== Phosphatidylethanolamine N-methyltransferase (CHO2) in Saccharomyces cerevisiae ==

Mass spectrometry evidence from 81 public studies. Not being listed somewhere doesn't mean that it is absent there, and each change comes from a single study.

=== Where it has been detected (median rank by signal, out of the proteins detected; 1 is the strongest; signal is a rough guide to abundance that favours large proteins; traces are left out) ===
  cultured cells	#880 of 3400 (64 studies, middle half 610 to 1300)

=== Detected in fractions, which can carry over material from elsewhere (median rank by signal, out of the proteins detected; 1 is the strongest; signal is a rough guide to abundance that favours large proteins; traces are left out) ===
  cultured cells, ER membranes, Elo3 immunoisolation	#13 of 2100 (1 study)
  cultured cells, ER membranes, Rtn1 immunoisolation	#12 of 1600 (1 study)
  cultured cells, vacuolar membrane	#43 of 2600 (1 study)
  cultured cells, carbonate-washed membranes	#83 of 2900 (1 study)
  cultured cells, crude membranes	#290 of 3500 (1 study)
  cultured cells, nucleus	#290 of 3400 (1 study)
  cultured cells, 6,000 g pellet	#360 of 4000 (1 study)
  cultured cells, 12,000 g pellet	#380 of 3600 (1 study)
  cultured cells, ribosomes	#280 of 1900 (1 study)
  cultured cells, vacuoles	#290 of 2000 (2 studies, 210 to 380)
  cultured cells, 1,000 g pellet	#430 of 3900 (1 study)
  cultured cells, insoluble fraction	#400 of 3300 (1 study)
  cultured cells, 3,000 g pellet	#480 of 3900 (1 study)
  cultured cells, mitochondria	#620 of 3000 (3 studies, 110 to 690)
  cultured cells, 24,000 g pellet	#760 of 3400 (1 study)
  cultured cells, chromatin	#1000 of 4600 (1 study)

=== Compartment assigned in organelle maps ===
  endoplasmic reticulum	yeast cells

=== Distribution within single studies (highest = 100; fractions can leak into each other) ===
  fractions of cultured cells: ER membranes, Rtn1 immunoisolation 100, carbonate-washed membranes 16, crude membranes 7, whole 3
  fractions of cultured cells: 3,000 g pellet 100, 1,000 g pellet 95, 6,000 g pellet 93, 12,000 g pellet 78, down to cytosol 1

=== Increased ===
  nitrogen limitation (C/N 30) vs carbon limitation — Saccharomyces cerevisiae chemostat cultures at dilution rate 0.2 per hour — 1.6× (n=2)
  nitrogen limitation (C/N 50) vs carbon limitation — Saccharomyces cerevisiae chemostat cultures at dilution rate 0.2 per hour — 1.5× (n=2)
  2 h glycerol at 37°C vs glucose, wild type — Saccharomyces cerevisiae BY4741 cells — 1.6× (n=4)
  pho81 deletion vs wild type, both under phosphate starvation — Saccharomyces cerevisiae W303-derived yeast cells — 1.5× (n=3)
  atg13 pho81 double deletion vs wild type, both under nitrogen starvation — Saccharomyces cerevisiae W303-derived yeast cells — 1.5× (n=3)

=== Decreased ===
  desiccated and rehydrated soluble fraction vs total lysate — clarified lysate of Saccharomyces cerevisiae BY4742 cells from log-phase culture — 3.3× (n=3)
  8 mM DTT (2 h) vs untreated — whole-cell homogenate of Saccharomyces cerevisiae (strain SSY122) cells grown in SCD medium — 1.8× (n=3)
  prior heat shock vs no heat shock, 1 h glucose starvation — haploid Saccharomyces cerevisiae cells grown in SCD medium — 1.9× (n=4)
  prior heat shock vs no heat shock, 20 h glucose starvation — haploid Saccharomyces cerevisiae cells grown in SCD medium — 2.4× (n=4)

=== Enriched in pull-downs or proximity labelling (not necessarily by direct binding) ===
  eGFP-Atg8 pull-down (wild-type Ede1) vs untagged control — anti-GFP pull-downs from rapamycin-treated Saccharomyces cerevisiae cells — 3.4× (n=4)
  Mcm4-GFP pull-down vs untagged control, both untreated — GFP-trap pull-downs from Saccharomyces cerevisiae W303 cells — 3.4× (n=4)
  ALFA-tagged Lcb1 pull-down vs untagged control pull-down — anti-ALFA pull-downs from Saccharomyces cerevisiae cells — 4.5× (n=3)
  intermembrane space APEX vs no APEX, wild type — streptavidin pull-downs of biotinylated proteins from isolated mitochondria of Saccharomyces cerevisiae — quantified only in WT IMS-APEX (n=4)

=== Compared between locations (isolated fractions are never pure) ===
  pellet vs supernatant fraction, unstressed — high-speed sedimentation fractions of cross-linked lysate of Saccharomyces cerevisiae cells expressing Myc-tagged Tpk3 — 2.2× higher (n=3)
  Elo3-isolated ER membranes vs whole cell lysate — Saccharomyces cerevisiae cells expressing Elo3 bait grown in SCD complete medium — 28× higher (n=3)
  Rtn1-isolated ER membranes vs whole cell lysate — Saccharomyces cerevisiae cells expressing Rtn1 bait grown in SCD complete medium — 24× higher (n=3)

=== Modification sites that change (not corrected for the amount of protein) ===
  S14 phosphorylation (P05374): rapamycin for 1 h vs untreated, in npr1 deletion cells — Saccharomyces cerevisiae cells grown in synthetic dextrose complete medium — 1.9× higher (n=3)
  S14 phosphorylation (P05374): nitrogen starvation vs exponential growth, wild type — Saccharomyces cerevisiae wild-type cells grown in synthetic dextrose complete medium — 2× higher (n=6)
  S582 phosphorylation (P05374): rim15 deletion vs wild type, both treated with rapamycin for 1 h — Saccharomyces cerevisiae cells grown in synthetic dextrose complete medium — 2.4× higher (n=3)
  S582 phosphorylation (P05374): nitrogen starvation vs exponential growth, wild type — Saccharomyces cerevisiae wild-type cells grown in synthetic dextrose complete medium — 2.2× higher (n=6)
  S710 phosphorylation (P05374): nitrogen starvation vs exponential growth, wild type — Saccharomyces cerevisiae wild-type cells grown in synthetic dextrose complete medium — 2.2× lower (n=6)
  S9 phosphorylation (P05374): nitrogen starvation vs exponential growth, wild type — Saccharomyces cerevisiae wild-type cells grown in synthetic dextrose complete medium — 2× higher (n=6)
  T16 phosphorylation (P05374): nitrogen starvation vs exponential growth, wild type — Saccharomyces cerevisiae wild-type cells grown in synthetic dextrose complete medium — 3.7× higher (n=6)